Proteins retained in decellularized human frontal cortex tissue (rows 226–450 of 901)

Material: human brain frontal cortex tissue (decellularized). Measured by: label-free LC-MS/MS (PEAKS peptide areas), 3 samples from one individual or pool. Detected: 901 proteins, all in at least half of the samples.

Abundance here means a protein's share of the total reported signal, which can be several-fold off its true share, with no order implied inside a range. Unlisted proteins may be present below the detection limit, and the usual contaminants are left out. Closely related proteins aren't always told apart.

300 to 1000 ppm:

| gene name | protein name |
| --- | --- |
| ACTN1 | Alpha-actinin-1 |
| ACTN2 | Alpha-actinin-2 |
| ADD2 | Beta-adducin |
| ADD3 | Gamma-adducin |
| AGRN | Agrin |
| AK1 | Adenylate kinase isoenzyme 1 |
| AK4 | Adenylate kinase 4, mitochondrial |
| AKR1A1 | Aldo-keto reductase family 1 member A1 |
| ALB | Albumin |
| AMPH | Amphiphysin |
| ANK3 | Ankyrin-3 |
| AP1B1 | AP-1 complex subunit beta-1 |
| AP2A2 | AP-2 complex subunit alpha-2 |
| ARL6IP5 | PRA1 family protein 3 |
| ATP5MG | ATP synthase F(0) complex subunit g, mitochondrial |
| ATP5PB | ATP synthase peripheral stalk subunit b, mitochondrial |
| ATP5PO | ATP synthase peripheral stalk subunit OSCP, mitochondrial |
| ATP8A1 | Phospholipid-transporting ATPase IA |
| BAIAP2 | BAR/IMD domain-containing adapter protein 2 |
| BCAN | Brevican core protein |
| CADPS | Calcium-dependent secretion activator 1 |
| CAMKV | CaM kinase-like vesicle-associated protein |
| CAP2 | Adenylyl cyclase-associated protein 2 |
| CBR1 | Carbonyl reductase [NADPH] 1 |
| CCT6A | T-complex protein 1 subunit zeta |
| CEND1 | Cell cycle exit and neuronal differentiation protein 1 |
| CFL1 | Cofilin-1 |
| CLU | Clusterin |
| CNDP2 | Cytosolic non-specific dipeptidase |
| COL4A1 | Collagen alpha-1(IV) chain |
| COX4I1 | Cytochrome c oxidase subunit 4 isoform 1, mitochondrial |
| COX5A | Cytochrome c oxidase subunit 5A, mitochondrial |
| COX6B1 | Cytochrome c oxidase subunit 6B1 |
| CTSD | Cathepsin D |
| CUL1 | Cullin-1 |
| DCTN1 | Dynactin subunit 1 |
| DCTN2 | Dynactin subunit 2 |
| DHX9 | ATP-dependent RNA helicase A |
| DLD | Dihydrolipoyl dehydrogenase, mitochondrial |
| DLG1 | Disks large homolog 1 |
| DLG4 | Disks large homolog 4 |
| DNAJA2 | DnaJ homolog subfamily A member 2 |
| DNAJC6 | Auxilin |
| DPP10 | Inactive dipeptidyl peptidase 10 |
| DPYSL5 | Dihydropyrimidinase-related protein 5 |
| DSTN | Destrin |
| EIF2AK2 | Interferon-induced, double-stranded RNA-activated protein kinase |
| ENO1 | Alpha-enolase |
| EPB41L2 | Band 4.1-like protein 2 |
| FARSB | Phenylalanine--tRNA ligase beta subunit |
| FHL1 | Four and a half LIM domains protein 1 |
| FLOT1 | Flotillin-1 |
| FLOT2 | Flotillin-2 |
| FSCN1 | Fascin |
| GDI1 | Rab GDP dissociation inhibitor alpha |
| GDI2 | Rab GDP dissociation inhibitor beta |
| GNA13 | Guanine nucleotide-binding protein subunit alpha-13 |
| GNAI1 | Guanine nucleotide-binding protein G(i) subunit alpha-1 |
| GNAI2 | Guanine nucleotide-binding protein G(i) subunit alpha-2 |
| GNAI3 | Guanine nucleotide-binding protein G(i) subunit alpha-3 |
| GNAZ | Guanine nucleotide-binding protein G(z) subunit alpha |
| GNB1 | Guanine nucleotide-binding protein G(I)/G(S)/G(T) subunit beta-1 |
| GOT2 | Aspartate aminotransferase, mitochondrial |
| GSN | Gelsolin |
| H1-2 | Histone H1.2 |
| HACD3 | Very-long-chain (3R)-3-hydroxyacyl-CoA dehydratase 3 |
| HNRNPA1 | Heterogeneous nuclear ribonucleoprotein A1 |
| HNRNPA1L2 | Heterogeneous nuclear ribonucleoprotein A1-like 2 |
| HNRNPC | Heterogeneous nuclear ribonucleoproteins C1/C2 |
| HNRNPH2 | Heterogeneous nuclear ribonucleoprotein H2 |
| HNRNPU | Heterogeneous nuclear ribonucleoprotein U |
| HSP90B1 | Endoplasmin |
| HSPA1L | Heat shock 70 kDa protein 1-like |
| HSPA2 | Heat shock-related 70 kDa protein 2 |
| HSPA6 | Heat shock 70 kDa protein 6 |
| HSPA8 | Heat shock cognate 71 kDa protein |
| HSPA9 | Stress-70 protein, mitochondrial |
| IGSF8 | Immunoglobulin superfamily member 8 |
| ITSN1 | Intersectin-1 |
| KBTBD11 | Kelch repeat and BTB domain-containing protein 11 |
| KIF5B | Kinesin-1 heavy chain |
| KIF5C | Kinesin heavy chain isoform 5C |
| KLC1 | Kinesin light chain 1 |
| L1CAM | Neural cell adhesion molecule L1 |
| LGALS1 | Galectin-1 |
| LMNA | Prelamin-A/C |
| LSAMP | Limbic system-associated membrane protein |
| MACROH2A1 | Core histone macro-H2A.1 |
| MAL2 | Protein MAL2 |
| MAOA | Amine oxidase [flavin-containing] A |
| MAOB | Amine oxidase [flavin-containing] B |
| MAP2K1 | Dual specificity mitogen-activated protein kinase kinase 1 |
| MAPRE2 | Microtubule-associated protein RP/EB family member 2 |
| MAPT | Microtubule-associated protein tau |
| MATR3 | Matrin-3 |
| MYH11 | Myosin-11 |
| MYO5B | Unconventional myosin-Vb |
| NAPB | Beta-soluble NSF attachment protein |
| NCAN | Neurocan core protein |
| NCDN | Neurochondrin |
| NCL | Nucleolin |
| NDUFA10 | NADH dehydrogenase [ubiquinone] 1 alpha subcomplex subunit 10, mitochondrial |
| NDUFA13 | NADH dehydrogenase [ubiquinone] 1 alpha subcomplex subunit 13 |
| NDUFA4 | Cytochrome c oxidase subunit NDUFA4 |
| NDUFB5 | NADH dehydrogenase [ubiquinone] 1 beta subcomplex subunit 5, mitochondrial |
| NDUFB7 | NADH dehydrogenase [ubiquinone] 1 beta subcomplex subunit 7 |
| NDUFB8 | NADH dehydrogenase [ubiquinone] 1 beta subcomplex subunit 8, mitochondrial |
| NFASC | Neurofascin |
| NNT | NAD(P) transhydrogenase, mitochondrial |
| NTM | Neurotrimin |
| OPA1 | Dynamin-like GTPase OPA1, mitochondrial |
| OPCML | Opioid-binding protein/cell adhesion molecule |
| PACSIN1 | Protein kinase C and casein kinase substrate in neurons protein 1 |
| PAFAH1B1 | Platelet-activating factor acetylhydrolase IB subunit beta |
| PC | Pyruvate carboxylase, mitochondrial |
| PDE1C | Dual specificity calcium/calmodulin-dependent 3',5'-cyclic nucleotide phosphodiesterase 1C |
| PDHX | Pyruvate dehydrogenase protein X component, mitochondrial |
| PDIA3 | Protein disulfide-isomerase A3 |
| PEX5L | PEX5-related protein |
| PFKL | ATP-dependent 6-phosphofructokinase, liver type |
| PFKM | ATP-dependent 6-phosphofructokinase, muscle type |
| PHB1 | Prohibitin 1 |
| PHB2 | Prohibitin-2 |
| PHF24 | PHD finger protein 24 |
| PPP2R2A | Serine/threonine-protein phosphatase 2A 55 kDa regulatory subunit B alpha isoform |
| PRDX1 | Peroxiredoxin-1 |
| PRDX3 | Thioredoxin-dependent peroxide reductase, mitochondrial |
| PRDX5 | Peroxiredoxin-5, mitochondrial |
| PRKAR2B | cAMP-dependent protein kinase type II-beta regulatory subunit |
| PRKCE | Protein kinase C epsilon type |
| PRMT1 | Protein arginine N-methyltransferase 1 |
| PRPH | Peripherin |
| PSD3 | PH and SEC7 domain-containing protein 3 |
| PSMC5 | 26S proteasome regulatory subunit 8 |
| PTGES3 | Prostaglandin E synthase 3 |
| PYGM | Glycogen phosphorylase, muscle form |
| RAB11FIP1 | Rab11 family-interacting protein 1 |
| RAB2A | Ras-related protein Rab-2A |
| RAB5A | Ras-related protein Rab-5A |
| RAB5B | Ras-related protein Rab-5B |
| RAB5C | Ras-related protein Rab-5C |
| RAC1 | Ras-related C3 botulinum toxin substrate 1 |
| RAPGEF2 | Rap guanine nucleotide exchange factor 2 |
| RCN2 | Reticulocalbin-2 |
| ROCK2 | Rho-associated protein kinase 2 |
| RPS27A | Ubiquitin-ribosomal protein eS31 fusion protein |
| RTN1 | Reticulon-1 |
| RTN3 | Reticulon-3 |
| RUFY3 | Protein RUFY3 |
| SCAMP5 | Secretory carrier-associated membrane protein 5 |
| SCRN1 | Secernin-1 |
| SEPTIN11 | Septin-11 |
| SEPTIN4 | Septin-4 |
| SFXN1 | Sideroflexin-1 |
| SH3GL2 | Endophilin-A1 |
| SLC12A5 | Solute carrier family 12 member 5 |
| SLC25A11 | Mitochondrial 2-oxoglutarate/malate carrier protein |
| SLC25A13 | Electrogenic aspartate/glutamate antiporter SLC25A13, mitochondrial |
| SLC25A22 | Mitochondrial glutamate carrier 1 |
| SLC8A2 | Sodium/calcium exchanger 2 |
| SNX12 | Sorting nexin-12 |
| SNX3 | Sorting nexin-3 |
| SPTB | Spectrin beta chain, erythrocytic |
| SPTBN4 | Spectrin beta chain, non-erythrocytic 4 |
| SV2A | Synaptic vesicle glycoprotein 2A |
| SV2B | Synaptic vesicle glycoprotein 2B |
| SYNJ1 | Synaptojanin-1 |
| SYT1 | Synaptotagmin-1 |
| SYT2 | Synaptotagmin-2 |
| TOMM70 | Mitochondrial import receptor subunit TOM70 |
| TPI1 | Triosephosphate isomerase |
| TRIM2 | Tripartite motif-containing protein 2 |
| UBA1 | Ubiquitin-like modifier-activating enzyme 1 |
| UBA52 | Ubiquitin-ribosomal protein eL40 fusion protein |
| UBB | Polyubiquitin-B |
| UQCRC2 | Cytochrome b-c1 complex subunit 2, mitochondrial |
| UQCRFS1 | Cytochrome b-c1 complex subunit Rieske, mitochondrial |
| USP14 | Ubiquitin carboxyl-terminal hydrolase 14 |
| VAMP1 | Vesicle-associated membrane protein 1 |
| VAMP2 | Vesicle-associated membrane protein 2 |
| VBP1 | Prefoldin subunit 3 |
| VCP | Transitional endoplasmic reticulum ATPase |
| VDAC2 | Non-selective voltage-gated ion channel VDAC2 |
| WDR1 | WD repeat-containing protein 1 |
| XPO1 | Exportin-1 |
| XRCC5 | X-ray repair cross-complementing protein 5 |
| XRCC6 | X-ray repair cross-complementing protein 6 |

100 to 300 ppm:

| gene | name |
| --- | --- |
| ACTR1A | Alpha-centractin |
| ACTR1B | Beta-centractin |
| ACTR2 | Actin-related protein 2 |
| AKAP12 | A-kinase anchor protein 12 |
| ALDH2 | Aldehyde dehydrogenase, mitochondrial |
| ALDH6A1 | Methylmalonate-semialdehyde/malonate-semialdehyde dehydrogenase [acylating], mitochondrial |
| ATP5PD | ATP synthase peripheral stalk subunit d, mitochondrial |
| CAND1 | Cullin-associated NEDD8-dissociated protein 1 |
| CCT6B | T-complex protein 1 subunit zeta-2 |
| CD47 | Leukocyte surface antigen CD47 |
| CLASP2 | CLIP-associating protein 2 |
| CMPK1 | UMP-CMP kinase |
| COL6A3 | Collagen alpha-3(VI) chain |
| CSDE1 | Cold shock domain-containing protein E1 |
| CYRIA | CYFIP-related Rac1 interactor A |
| DBN1 | Drebrin |
| DCLK1 | Serine/threonine-protein kinase DCLK1 |
| DDX3X | ATP-dependent RNA helicase DDX3X |
| DNAH5 | Dynein axonemal heavy chain 5 |
| DNAJB2 | DnaJ homolog subfamily B member 2 |
| DPYSL3 | Dihydropyrimidinase-related protein 3 |
| GANAB | Neutral alpha-glucosidase AB |
| GNA11 | Guanine nucleotide-binding protein subunit alpha-11 |
| GNAQ | Guanine nucleotide-binding protein G(q) subunit alpha |
| H1-4 | Histone H1.4 |
| HNRNPH1 | Heterogeneous nuclear ribonucleoprotein H |
| HSPA1A | Heat shock 70 kDa protein 1A |
| LDHB | L-lactate dehydrogenase B chain |
| MYH6 | Myosin-6 |
| MYH7 | Myosin-7 |
| NDUFV2 | NADH dehydrogenase [ubiquinone] flavoprotein 2, mitochondrial |
| PDHB | Pyruvate dehydrogenase E1 component subunit beta, mitochondrial |
| PTK2B | Protein-tyrosine kinase 2-beta |
| RANBP1 | Ran-specific GTPase-activating protein |
| SACS | Sacsin |
| SH3GLB2 | Endophilin-B2 |
| TF | Serotransferrin |
| UBE2N | Ubiquitin-conjugating enzyme E2 N |